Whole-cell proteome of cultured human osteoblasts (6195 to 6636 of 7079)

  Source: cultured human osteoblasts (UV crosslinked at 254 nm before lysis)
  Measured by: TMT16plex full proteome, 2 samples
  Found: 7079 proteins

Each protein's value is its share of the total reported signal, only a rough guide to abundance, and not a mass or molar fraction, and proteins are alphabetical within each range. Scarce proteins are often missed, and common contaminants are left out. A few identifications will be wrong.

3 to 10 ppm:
  AAED1
  ABAT
  ACADS
  ACTR6
  ADAMTSL1
  ADARB1
  ADAT3
  ADGRA3
  AEBP2
  AGO3
  AGPAT2
  AGRN
  AIF1L
  AJUBA
  ALAS1
  ALKBH1
  ALKBH4
  ALPK2
  AMFR
  ANK2
  ANKRD11
  ANKRD39
  AP5S1
  AP5Z1
  APPBP2
  ARAP3
  ARHGAP32
  ARHGAP44
  ARK2N
  ARL5B
  ARRDC1
  ARV1
  ASB6
  ASXL2
  ATG101
  ATG13
  ATP8B2
  ATRIP
  ATXN3
  AUH
  B3GNT9
  B8ZZF3 – Mediator of RNA polymerase II transcription subunit 26
  BARD1
  BBS1
  BBS9
  BCAM
  BCL2L1
  BCL2L12
  BICD1
  BLZF1
  BRCA1
  BRS3
  BTBD10
  BTN3A3
  C16orf13
  C1orf131
  C1orf43
  C20orf27
  C2orf76
  C5orf22
  C9orf85
  CABIN1
  CAMK4
  CBLL1
  CBX2
  CBX4
  CC2D2A
  CCDC115
  CCDC12
  CCDC8
  CCNL1
  CD99
  CDAN1
  CDC34
  CDC42SE1
  CDC45
  CEBPB
  CENPN
  CENPT
  CEPT1
  CHDH
  CHIC2
  CHN1
  CHRM2
  CHST12
  CLASRP
  CLCN5
  COL10A1
  COL16A1
  COQ10B
  COX20
  CPA4
  CTSC
  CUEDC2
  CXADR
  CYB561D2
  CYP27A1
  CYTH1
  DCAF5
  DCP2
  DCTPP1
  DGAT1
  DGKH
  DGKZ
  DHRS11
  DMAC1
  DPAGT1
  DPY19L3
  DPYSL4
  DSCC1
  DYNC2I2
  E4F1
  EBF1
  ECE2
  EIF2AK1
  ELOVL5
  EMC6
  ENTPD6
  ENTR1
  EPC2
  ERF
  EVI5L
  EVL
  EXOSC1
  EYA3
  FADD
  FAM174A
  FAM193B
  FAM64A
  FAM73A
  FAM83H
  FASTKD1
  FBXO11
  FBXO38
  FBXO45
  FEM1B
  FEM1C
  FOXJ3
  GALNT14
  GALNT6
  GAN
  GDPGP1
  GEMIN2
  GLI2
  GNG2
  GPANK1
  GPAT3
  GPAT4
  GPBP1
  GRB10
  GRK6
  GTF2H2C
  GTPBP3
  H2AC4
  H7C0S8
  hCG_1984214
  HIKESHI
  HJURP
  HMGN3
  HMGN4
  HMGXB4
  HN1
  HOXC10
  HSD17B8
  HSP90AB4P
  IDUA
  IFRD1
  IFRD2
  IFT81
  IGSF3
  ING1
  INO80E
  IRS2
  ISOC2
  ITM2C
  ITPR1
  JADE1
  JADE2
  JUND
  KDELR1
  KHNYN
  KLHL12
  KLHL13
  KLHL7
  KLHL9
  KMT2D
  KRT8
  LCMT2
  LETMD1
  LGR4
  LIAS
  LIAT1
  LOXL4
  LRCH2
  LSAMP
  LSM1
  LSM8
  LTBR
  LUC7L
  LYSMD1
  MACIR
  MAN2A2
  MAP9
  MAU2
  MBTPS1
  MED13L
  MED22
  MED26
  METTL14
  METTL15
  METTL2B
  MIB2
  MIER2
  MINDY4
  MPLKIP
  MPP2
  MRGPRF
  MRPL34
  MRPL35
  MRPS21
  MSC
  MSL1
  MSMO1
  MTERF1
  MTERF4
  MTFR1
  MYL1
  NCKIPSD
  NCOA3
  NCOA6
  NDUFA13
  NDUFAF3
  NDUFB8
  NFATC3
  NFXL1
  NFYA
  NGRN
  NID1
  NIPA2
  NIPAL3
  NPM3
  NSMCE1
  NTHL1
  NUDT3
  OLFML3
  OPA3
  ORMDL2
  OTUD5
  PAN2
  PAN3
  PANK3
  PARP2
  PCDH7
  PCDHGA11
  PDCD2L
  PER1
  PEX13
  PEX6
  PFKFB3
  PGS1
  PHF1
  PHF21A
  PLCD3
  PLD2
  PLEKHA1
  PLEKHA7
  PLEKHG2
  PLEKHM1
  PLEKHO1
  PLXNB1
  PMS2
  PNPLA2
  POC1B-GALNT4
  POLK
  POLR1F
  POLR2L
  POLR2M
  POLR3G
  PPIG
  PRAG1
  PRICKLE1
  PRKAR2B
  PRKCE
  PRKD3
  PROSER2
  PUS10
  PUSL1
  PWWP2A
  RAD51
  RAD51AP1
  RANBP10
  RASSF3
  RECQL4
  REEP6
  RELB
  RERE
  RETREG3
  REV1
  RGL2
  RGPD5
  RHBDF2
  RHOB
  RNF10
  RNF135
  RPGR
  RPS6KB2
  RPUSD3
  RTKN
  RUSC1
  RWDD2A
  RXRA
  S1PR3
  SAC3D1
  SAMD8
  SASS6
  SATB1
  SDHAF1
  SEC61G
  SEMA4B
  SERPINB7
  SERPINF1
  SETMAR
  SFMBT1
  SFRP1
  SGO2
  SH3BP2
  SH3RF1
  SHROOM1
  SIK2
  SIRT3
  SIRT5
  SIX1
  SLC12A7
  SLC16A7
  SLC22A18
  SLC25A10
  SLC25A25
  SLC25A44
  SLC25A51
  SLC27A3
  SLC35F2
  SLC39A6
  SLC4A4
  SMIM12
  SMPD2
  SNX16
  SOWAHC
  SOX5
  SP2
  SP7
  SPINDOC
  SPOP
  SPTLC3
  SREBF1
  SRP19
  ST6GALNAC4
  STK11
  STK17A
  STK32C
  STOML1
  STON1-GTF2A1L
  STRADA
  STXBP6
  SUFU
  SULT1E1
  SYTL2
  TADA2B
  TAF12
  TBC1D22B
  TCF7L2
  TECPR1
  TEPSIN
  TERF1
  TFDP1
  TFE3
  THEM4
  THOC7
  TINF2
  TLE1
  TMCO6
  TMEM160
  TMEM161B
  TMEM259
  TMEM39A
  TMEM41B
  TONSL
  TOR2A
  TOR4A
  TRAF1
  TRAK2
  TRAPPC2
  TRIM65
  TRMT11
  TRMT13
  TRPM4
  TSC22D2
  TSEN2
  TSSC4
  TTC14
  TTC25
  TTF1
  TUBA8
  TUBB4A
  TWNK
  TYW5
  UBAP1
  UBE2E1
  UBQLN1
  UQCC3
  USP1
  USP53
  UXT
  VAMP4
  VPS13B
  WDCP
  WDR20
  WDR59
  WDR60
  WDR73
  WDR83
  WEE1
  WRAP73
  YOD1
  ZBTB1
  ZBTB40
  ZBTB43
  ZFAND6
  ZFC3H1
  ZFHX3
  ZFP62
  ZFTRAF1
  ZNF131
  ZNF292
  ZNF316
  ZNF354A
  ZNF579
  ZNF644
  ZNF808
  ZNHIT2
  ZWINT
  ZYG11B
  ZZZ3